== Electron transfer flavoprotein subunit beta (ETFB) in Sus scrofa ==

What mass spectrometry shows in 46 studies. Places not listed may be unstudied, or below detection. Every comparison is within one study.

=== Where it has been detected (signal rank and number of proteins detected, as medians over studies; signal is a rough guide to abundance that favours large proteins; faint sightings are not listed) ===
• left ventricle; no. 60 of 5000 (1 study)
• right ventricle; no. 70 of 5000 (1 study)
• right atrium; no. 81 of 5200 (1 study)
• left atrium; no. 95 of 5200 (1 study)
• liver; no. 110 of 3700 (2 studies, 75 to 140)
• kidney; no. 120 of 3300 (1 study)
• heart left ventricle; no. 120 of 2400 (2 studies, 110 to 120)
• liver; no. 100 of 1500 (1 study)
• heart; no. 140 of 1700 (3 studies, 110 to 140)
• cerebral cortex; no. 240 of 4600 (1 study)
• longissimus dorsi muscle; no. 260 of 5100 (1 study)
• pancreatic ductal organoids; no. 340 of 8300 (1 study)
• pancreas; no. 310 of 6500 (2 studies, 280 to 340)
• skeletal muscle (thigh); no. 170 of 1700 (1 study)
• heart; no. 150 of 1400 (1 study)
• sperm; no. 170 of 1700 (1 study)
• sperm; no. 180 of 1800 (1 study)
• skeletal muscle (upper arm); no. 170 of 1600 (1 study)
• caudate nucleus; no. 310 of 5100 (1 study)
• bladder urothelium; no. 110 of 490 (1 study)
• glomerulus; no. 200 of 1400 (1 study)
• duodenum; no. 340 of 3500 (1 study)
• skeletal muscle; no. 260 of 1800 (4 studies, 240 to 280)
• granulosa cells; no. 380 of 3700 (2 studies, 240 to 520)
• monocyte-derived macrophages; no. 91 of 170 (1 study)
• monocyte-derived macrophages (Sus scrofa with African swine fever virus); no. 120 of 270 (1 study)
• jejunum; no. 430 of 3500 (1 study)
• peripheral blood mononuclear cells; no. 390 of 2800 (1 study)
• biceps femoris muscle; no. 240 of 910 (1 study)
• monocyte-derived macrophages (Sus scrofa with Suid alphaherpesvirus 1); no. 120 of 200 (1 study)
• vocal fold; no. 330 of 1600 (1 study)
• triceps brachii muscle; no. 260 of 950 (1 study)
• anterior pituitary cells; no. 670 of 6400 (1 study)
• lung; no. 580 of 4600 (1 study)
• adenohypophysis; no. 480 of 2600 (1 study)
• endometrium; no. 680 of 5100 (1 study)
• lung; no. 720 of 4200 (2 studies, 690 to 750)
• cecum; no. 680 of 3500 (1 study)
• distal colon; no. 650 of 3200 (1 study)
• ileum; no. 670 of 3300 (1 study)
• airway leukocytes; no. 580 of 2400 (1 study)
• jejunum; no. 460 of 1300 (1 study)
• proximal colon; no. 760 of 3500 (1 study)
• retina; no. 330 of 630 (2 studies, 320 to 340)
• muscle satellite cells; no. 690 of 2700 (1 study)
• lung upper lobe; no. 770 of 2900 (1 study)
• lung lower lobe; no. 810 of 3200 (1 study)
• jejunum (Sus scrofa domesticus with Porcine epidemic diarrhea virus); no. 510 of 1300 (1 study)
• WSL cells; no. 870 of 3300 (2 studies, 820 to 930)
• skeletal muscle; no. 450 of 780 (1 study)
• IPEC-J2 cells (Sus scrofa with Salmonella enterica); no. 760 of 2100 (1 study)
• stomach pylorus; no. 970 of 3000 (1 study)
• fermented sausage (Sus scrofa with Lactococcus lactis); no. 890 of 1900 (1 study)
• breast; no. 970 of 2200 (1 study)
• IPEC-J2 cells; no. 990 of 2000 (1 study)
• stomach fundus; no. 1100 of 2400 (1 study)
• small intestine submucosa; no. 800 of 1300 (1 study)

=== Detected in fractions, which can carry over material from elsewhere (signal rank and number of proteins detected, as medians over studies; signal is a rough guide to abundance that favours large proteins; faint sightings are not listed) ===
• liver, cytosol; no. 68 of 1300 (1 study)
• kidney, cytosol; no. 150 of 1600 (1 study)
• liver, microsomes; no. 210 of 1800 (1 study)

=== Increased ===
• differentiated vs proliferating, DMD — satellite cells isolated from skeletal muscle of 3-day-old pigs and expanded in culture — 1.6x (n=4)

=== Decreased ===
• 360 days vs 60 days of age — backfat of Ningxiang barrow pigs — 1.3x (n=3)
• 6 months vs 0 months old, small-body Lijiang pigs — longissimus dorsi muscle of small-body Lijiang pigs — 1.9x (n=3)
• DMD exon 52 deletion vs wild type, younger than 1 week — skeletal muscle of domestic pigs — 2x (n=4)
• Duchenne muscular dystrophy model (DMD exon 52 deletion) vs wild type — skeletal muscle (tibialis cranialis) of 3.5-month-old pigs — 2.1x (n=3)

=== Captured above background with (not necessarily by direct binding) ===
• VPS39-GFP pull-down vs GFP alone, uninfected — anti-GFP pull-downs from porcine WSL lung-derived cells expressing VPS39-GFP vs anti-GFP pull-downs from porcine WSL lung-derived cells expressing GFP — 2.6x (n=3)

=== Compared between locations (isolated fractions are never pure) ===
• jejunum vs proximal colon — gastrointestinal mucus of adult pig — 1.5x higher (n=3)